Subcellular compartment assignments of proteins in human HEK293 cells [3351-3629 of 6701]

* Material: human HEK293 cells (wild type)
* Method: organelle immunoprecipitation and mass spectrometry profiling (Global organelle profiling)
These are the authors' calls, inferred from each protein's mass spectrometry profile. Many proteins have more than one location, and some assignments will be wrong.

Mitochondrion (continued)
COQ5 (2-methoxy-6-polyprenyl-1,4-benzoquinol methylase, mitochondrial); COQ6 (Ubiquinone biosynthesis monooxygenase COQ6, mitochondrial); COQ7 (5-demethoxyubiquinone hydroxylase, mitochondrial); COQ8A (Atypical kinase COQ8A, mitochondrial); COQ8B (Atypical kinase COQ8B, mitochondrial); COQ9 (Ubiquinone biosynthesis protein COQ9, mitochondrial); COX1 (Cytochrome c oxidase subunit 1); COX11 (Cytochrome c oxidase assembly protein COX11, mitochondrial).
COX15 (Heme A synthase COX15); COX17 (Cytochrome c oxidase copper chaperone); COX19 (Cytochrome c oxidase assembly protein COX19); COX20 (Cytochrome c oxidase assembly protein COX20, mitochondrial); COX4I1 (Cytochrome c oxidase subunit 4 isoform 1, mitochondrial); COX5A (Cytochrome c oxidase subunit 5A, mitochondrial); COX5B (Cytochrome c oxidase subunit 5B, mitochondrial); COX6A1 (Cytochrome c oxidase subunit 6A1, mitochondrial).
COX6B1 (Cytochrome c oxidase subunit 6B1); COX6C (Cytochrome c oxidase subunit 6C); COX7A2 (Cytochrome c oxidase subunit 7A2, mitochondrial); COX7A2L (Cytochrome c oxidase subunit 7A2-like, mitochondrial); COX7C (Cytochrome c oxidase subunit 7C, mitochondrial); COX8A (Cytochrome c oxidase subunit 8A, mitochondrial); CPOX (Oxygen-dependent coproporphyrinogen-III oxidase, mitochondrial); CPS1 (Carbamoyl-phosphate synthase [ammonia], mitochondrial).
CPT2 (Carnitine O-palmitoyltransferase 2, mitochondrial); CRAT (Carnitine O-acetyltransferase); CRYZ (Quinone oxidoreductase): UniProt gives cytoplasm; CS (Citrate synthase, mitochondrial); CTDSPL2 (CTD small phosphatase-like protein 2); CYB5R1 (NADH-cytochrome b5 reductase 1): UniProt gives membrane; CYC1 (Cytochrome c1, heme protein, mitochondrial); CYCS (Cytochrome c).
CYTB (Cytochrome b); D2HGDH (D-2-hydroxyglutarate dehydrogenase, mitochondrial); DAP3 (Small ribosomal subunit protein mS29); DARS2 (Aspartate--tRNA ligase, mitochondrial); DBT (Lipoamide acyltransferase component of branched-chain alpha-keto acid dehydrogenase complex, mitochondrial); DCXR (L-xylulose reductase): UniProt gives membrane; DDX28 (Probable ATP-dependent RNA helicase DDX28); DECR1 (2,4-dienoyl-CoA reductase [(3E)-enoyl-CoA-producing], mitochondrial).
DGLUCY (D-glutamate cyclase, mitochondrial); DGUOK (Deoxyguanosine kinase, mitochondrial); DHODH (Dihydroorotate dehydrogenase (quinone), mitochondrial); DHTKD1 (2-oxoadipate dehydrogenase complex component E1); DHX30 (ATP-dependent RNA helicase DHX30); DIABLO (Diablo IAP-binding mitochondrial protein); DLAT (Dihydrolipoyllysine-residue acetyltransferase component of pyruvate dehydrogenase complex, mitochondrial); DLD (Dihydrolipoyl dehydrogenase, mitochondrial).
DLST (Dihydrolipoyllysine-residue succinyltransferase component of 2-oxoglutarate dehydrogenase complex, mitochondrial); DMAC1 (Distal membrane-arm assembly complex protein 1); DMAC2 (Distal membrane-arm assembly complex protein 2); DMAC2L (ATP synthase subunit s, mitochondrial); DNAJA3 (DnaJ homolog subfamily A member 3, mitochondrial); DNAJC11 (DnaJ homolog subfamily C member 11); DNAJC19 (Mitochondrial import inner membrane translocase subunit TIM14); DNAJC30 (DnaJ homolog subfamily C member 30, mitochondrial).
DNLZ (DNL-type zinc finger protein); DTD1 (D-aminoacyl-tRNA deacylase 1): UniProt gives nucleus and cytoplasm; DTYMK (Thymidylate kinase); EARS2 (Nondiscriminating glutamyl-tRNA synthetase EARS2, mitochondrial); ECH1 (Delta(3,5)-Delta(2,4)-dienoyl-CoA isomerase, mitochondrial); ECHDC1 (Ethylmalonyl-CoA decarboxylase): UniProt gives cytoplasm and cytosol; ECHS1 (Enoyl-CoA hydratase, mitochondrial); ECI1 (Enoyl-CoA delta isomerase 1, mitochondrial).
ECSIT (Evolutionarily conserved signaling intermediate in Toll pathway, mitochondrial); ELAC2 (Zinc phosphodiesterase ELAC protein 2); ENDOG (Endonuclease G, mitochondrial); ERAL1 (GTPase Era, mitochondrial); ETFA (Electron transfer flavoprotein subunit alpha, mitochondrial); ETFB (Electron transfer flavoprotein subunit beta); ETFDH (Electron transfer flavoprotein-ubiquinone oxidoreductase, mitochondrial); ETHE1 (Persulfide dioxygenase ETHE1, mitochondrial).
EXD2 (Exonuclease 3'-5' domain-containing protein 2); EXOG (Nuclease EXOG, mitochondrial); F5H5P2 (2-oxoisovalerate dehydrogenase subunit alpha); FAHD1 (Oxaloacetate tautomerase FAHD1, mitochondrial); FAHD2A (Oxaloacetate tautomerase FAHD2A, mitochondrial); FAM136A (Protein FAM136A); FAM162A (Protein FAM162A); FAM210A (Protein FAM210A).
FAM210B (Protein FAM210B, mitochondrial); FARS2 (Phenylalanine--tRNA ligase, mitochondrial); FASTKD1 (FAST kinase domain-containing protein 1, mitochondrial); FASTKD2 (FAST kinase domain-containing protein 2, mitochondrial); FASTKD3 (FAST kinase domain-containing protein 3, mitochondrial); FASTKD5 (FAST kinase domain-containing protein 5, mitochondrial); FDPS (Farnesyl pyrophosphate synthase): UniProt gives cytoplasm; FDX1 (Adrenodoxin, mitochondrial).
FDX2 (Ferredoxin-2, mitochondrial); FDXR (NADPH:adrenodoxin oxidoreductase, mitochondrial); FECH (Ferrochelatase, mitochondrial); FEM1B (Protein fem-1 homolog B): UniProt gives cytoplasm and nucleus; FH (Fumarate hydratase, mitochondrial); FLAD1 (FAD synthase); FMC1 (Protein FMC1 homolog); FOXRED1 (FAD-dependent oxidoreductase domain-containing protein 1).
FPGS (Folylpolyglutamate synthase, mitochondrial); FUNDC1 (FUN14 domain-containing protein 1); FUNDC2 (FUN14 domain-containing protein 2); FXN (Frataxin, mitochondrial); GADD45GIP1 (Large ribosomal subunit protein mL64); GARS1 (Glycine--tRNA ligase); GATB (Glutamyl-tRNA(Gln) amidotransferase subunit B, mitochondrial); GATC (Glutamyl-tRNA(Gln) amidotransferase subunit C, mitochondrial).
GATD3 (Glutamine amidotransferase class 1 domain containing 3); GCAT (2-amino-3-ketobutyrate coenzyme A ligase, mitochondrial); GCDH (Glutaryl-CoA dehydrogenase, mitochondrial); GCSH (Glycine cleavage system H protein, mitochondrial); GDAP1 (Ganglioside induced differentiation associated protein 1); GFER (FAD-linked sulfhydryl oxidase ALR); GFM1 (Elongation factor G, mitochondrial); GFM2 (Ribosome-releasing factor 2, mitochondrial).
GHITM (Growth hormone-inducible transmembrane protein); GK (Glycerol kinase); GLDC (Glycine dehydrogenase (decarboxylating), mitochondrial); GLRX2 (Glutaredoxin-2, mitochondrial); GLRX5 (Glutaredoxin-related protein 5, mitochondrial); GLS (Glutaminase kidney isoform, mitochondrial); GLUD1 (Glutamate dehydrogenase 1, mitochondrial); GOT2 (Aspartate aminotransferase, mitochondrial).
GPAM (Glycerol-3-phosphate acyltransferase 1, mitochondrial); GPD2 (Glycerol-3-phosphate dehydrogenase, mitochondrial); GPT2 (Alanine aminotransferase 2); GPX1 (Glutathione peroxidase 1); GRHPR (Glyoxylate reductase/hydroxypyruvate reductase); GRPEL1 (GrpE protein homolog 1, mitochondrial); GRPEL2 (GrpE protein homolog 2, mitochondrial); GRSF1 (G-rich sequence factor 1).
GSR (Glutathione reductase, mitochondrial); GSTZ1 (Maleylacetoacetate isomerase): UniProt gives cytoplasm; GTPBP10 (GTP-binding protein 10): UniProt gives nucleus and nucleolus; GTPBP3 (5-taurinomethyluridine-[tRNA] synthase subunit GTPB3, mitochondrial); GTPBP6 (Putative GTP-binding protein 6); GTPBP8 (GTP-binding protein 8); GUF1 (Translation factor GUF1, mitochondrial); GUK1 (Guanylate kinase).
H3-3A (Histone H3.3): UniProt gives nucleus and chromosome; H3-7 (Histone H3-7): UniProt gives nucleus and chromosome; HADHA (Trifunctional enzyme subunit alpha, mitochondrial); HADHB (Trifunctional enzyme subunit beta, mitochondrial); HAGH (Hydroxyacylglutathione hydrolase, mitochondrial); HARS2 (Histidine--tRNA ligase, mitochondrial); HAX1 (HCLS1-associated protein X-1); HCCS (Holocytochrome c-type synthase).
HDDC2 (5'-deoxynucleotidase HDDC2); HDHD3 (Haloacid dehalogenase-like hydrolase domain-containing protein 3); HDHD5 (Haloacid dehalogenase-like hydrolase domain-containing 5); HEBP1 (Heme-binding protein 1): UniProt gives cytoplasm; HIBADH (3-hydroxyisobutyrate dehydrogenase, mitochondrial); HIBCH (3-hydroxyisobutyryl-CoA hydrolase, mitochondrial); HIGD1A (HIG1 domain family member 1A, mitochondrial); HIGD2A (HIG1 domain family member 2A, mitochondrial).
HINT2 (Adenosine 5'-monophosphoramidase HINT2); HK1 (Hexokinase-1); HK2 (Hexokinase-2); HMGCL (Hydroxymethylglutaryl-CoA lyase, mitochondrial); HSCB (Iron-sulfur cluster co-chaperone protein HscB); HSD17B10 (3-hydroxyacyl-CoA dehydrogenase type-2); HSD17B8 ((3R)-3-hydroxyacyl-CoA dehydrogenase); HSDL1 (Inactive hydroxysteroid dehydrogenase-like protein 1).
HSPA9 (Stress-70 protein, mitochondrial); HSPD1 (60 kDa heat shock protein, mitochondrial); HSPE1 (10 kDa heat shock protein, mitochondrial); HTD2 (Hydroxyacyl-thioester dehydratase type 2, mitochondrial); HTRA2 (Serine protease HTRA2, mitochondrial); IARS2 (Isoleucine--tRNA ligase, mitochondrial); IBA57 (Iron-sulfur cluster assembly factor IBA57, mitochondrial); IDH2 (Isocitrate dehydrogenase [NADP], mitochondrial).
IDH3A (Isocitrate dehydrogenase [NAD] subunit alpha, mitochondrial); IDH3B (Isocitrate dehydrogenase [NAD] subunit beta, mitochondrial); IDH3G (Isocitrate dehydrogenase [NAD] subunit gamma, mitochondrial); IDI1 (Isopentenyl-diphosphate Delta-isomerase 1): UniProt gives peroxisome; IMMT (MICOS complex subunit MIC60); IPO5 (Importin-5): UniProt gives cytoplasm and nucleus; ISCA1 (Iron-sulfur cluster assembly 1 homolog, mitochondrial); ISCA2 (Iron-sulfur cluster assembly 2 homolog, mitochondrial).
ISCU (Iron-sulfur cluster assembly enzyme ISCU); ISOC2 (Isochorismatase domain-containing protein 2): UniProt gives cytoplasm and nucleus; IVD (Isovaleryl-CoA dehydrogenase, mitochondrial); KGD4 (Alpha-ketoglutarate dehydrogenase component 4); KIAA1191 (Putative monooxygenase p33MONOX): UniProt gives cytoplasm; KYAT3 (Kynurenine--oxoglutarate transaminase 3); L2HGDH (L-2-hydroxyglutarate dehydrogenase, mitochondrial); LACTB (Serine beta-lactamase-like protein LACTB, mitochondrial).
LACTB2 (Endoribonuclease LACTB2); LAP3 (Cytosol aminopeptidase): UniProt gives cytoplasm; LARS2 (Leucine--tRNA ligase, mitochondrial); LETM1 (Mitochondrial proton/calcium exchanger protein); LETMD1 (LETM1 domain-containing protein 1); LIAS (Lipoyl synthase, mitochondrial); LIPT1 (Lipoyl amidotransferase LIPT1, mitochondrial); LIPT2 (Octanoyl-[acyl-carrier-protein]:protein N-octanoyltransferase LIPT2, mitochondrial).
LONP1 (Lon protease homolog, mitochondrial); LRPPRC (Leucine-rich PPR motif-containing protein, mitochondrial); LYPLA1 (Acyl-protein thioesterase 1): UniProt gives cytoplasm and cell membrane; LYPLAL1 (Lysophospholipase-like protein 1): UniProt gives cytoplasm and cytosol; LYRM2 (LYR motif-containing protein 2); LYRM4 (LYR motif-containing protein 4); LYRM7 (Complex III assembly factor LYRM7); MACROD1 (ADP-ribose glycohydrolase MACROD1): UniProt gives nucleus.
MAIP1 (m-AAA protease-interacting protein 1, mitochondrial); MALSU1 (Mitochondrial assembly of ribosomal large subunit protein 1); MAOA (Amine oxidase [flavin-containing] A); MARCHF5 (E3 ubiquitin-protein ligase MARCHF5); MARS2 (Methionine--tRNA ligase, mitochondrial); MAVS (Mitochondrial antiviral-signaling protein); MCAT (Malonyl-CoA-acyl carrier protein transacylase, mitochondrial); MCCC1 (Methylcrotonoyl-CoA carboxylase subunit alpha, mitochondrial).
MCCC2 (Methylcrotonoyl-CoA carboxylase beta chain, mitochondrial); MCEE (Methylmalonyl-CoA epimerase, mitochondrial); MCL1 (Induced myeloid leukemia cell differentiation protein Mcl-1); MCM8 (DNA helicase MCM8): UniProt gives nucleus and chromosome; MCU (Calcium uniporter protein, mitochondrial); MCUB (Calcium uniporter regulatory subunit MCUb, mitochondrial); MCUR1 (Mitochondrial calcium uniporter regulator 1); MDH2 (Malate dehydrogenase, mitochondrial).
ME2 (NAD-dependent malic enzyme, mitochondrial); MECR (Enoyl-[acyl-carrier-protein] reductase, mitochondrial); METAP1D (Methionine aminopeptidase 1D, mitochondrial); METTL15 (12S rRNA N(4)-cytidine methyltransferase METTL15); METTL17 (Ribosome assembly protein METTL17, mitochondrial); MFF (Mitochondrial fission factor); MFN1 (Mitofusin-1); MFN2 (Mitofusin-2).
MGARP (Protein MGARP); MGME1 (Mitochondrial genome maintenance exonuclease 1); MGST3 (Glutathione S-transferase 3, mitochondrial); MICOS10 (MICOS complex subunit MIC10); MICOS13 (MICOS complex subunit MIC13); MICU1 (Calcium uptake protein 1, mitochondrial); MICU2 (Calcium uptake protein 2, mitochondrial); MIEF1 (Mitochondrial dynamics protein MIEF1).
MIGA1 (Mitoguardin 1); MIPEP (Mitochondrial intermediate peptidase); MIX23 (Protein MIX23); MKKS (Alternative protein MKKS); MLLT11 (Protein AF1q): UniProt gives nucleus and cytoplasm; MLX (Max-like protein X): UniProt gives cytoplasm and nucleus; MLYCD (Malonyl-CoA decarboxylase, mitochondrial); MMAA (Methylmalonic aciduria type A protein, mitochondrial).
MMADHC (Cobalamin trafficking protein CblD); MMP24OS (Protein MMP24OS); MMUT (Methylmalonyl-CoA mutase, mitochondrial); MOCS1 (Molybdenum cofactor biosynthesis protein 1); MPC1 (Mitochondrial pyruvate carrier 1); MPC2 (Mitochondrial pyruvate carrier 2); MPST (3-mercaptopyruvate sulfurtransferase); MPV17 (Mitochondrial inner membrane protein Mpv17).
MRM1 (rRNA methyltransferase 1, mitochondrial); MRM2 (rRNA methyltransferase 2, mitochondrial); MRM3 (rRNA methyltransferase 3, mitochondrial); MRPL1 (Large ribosomal subunit protein uL1m); MRPL10 (Large ribosomal subunit protein uL10m); MRPL11 (Large ribosomal subunit protein uL11m); MRPL12 (Large ribosomal subunit protein bL12m); MRPL13 (Large ribosomal subunit protein uL13m).
MRPL14 (Large ribosomal subunit protein uL14m); MRPL15 (Large ribosomal subunit protein uL15m); MRPL16 (Large ribosomal subunit protein uL16m); MRPL17 (Large ribosomal subunit protein bL17m); MRPL18 (Large ribosomal subunit protein uL18m); MRPL19 (Large ribosomal subunit protein bL19m); MRPL2 (Large ribosomal subunit protein uL2m); MRPL20 (Large ribosomal subunit protein bL20m).
MRPL21 (Large ribosomal subunit protein bL21m); MRPL22 (Large ribosomal subunit protein uL22m); MRPL23 (Large ribosomal subunit protein uL23m); MRPL24 (Large ribosomal subunit protein uL24m); MRPL27 (Large ribosomal subunit protein bL27m); MRPL28 (Large ribosomal subunit protein bL28m); MRPL3 (Large ribosomal subunit protein uL3m); MRPL30 (Large ribosomal subunit protein uL30m).
MRPL32 (Large ribosomal subunit protein bL32m); MRPL33 (Large ribosomal subunit protein bL33m); MRPL34 (Large ribosomal subunit protein bL34m); MRPL37 (Large ribosomal subunit protein mL37); MRPL38 (Large ribosomal subunit protein mL38); MRPL39 (Large ribosomal subunit protein mL39); MRPL4 (Large ribosomal subunit protein uL4m).